# PC 16:2_18:2

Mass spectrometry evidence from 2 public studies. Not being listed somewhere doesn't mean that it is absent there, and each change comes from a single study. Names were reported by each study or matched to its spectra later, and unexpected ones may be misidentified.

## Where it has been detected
  ear skin (Mus musculus) | 1 study
  liver (Mus musculus) | 1 study
  skeletal muscle (Mus musculus) | 1 study
  heart (Mus musculus) | 1 study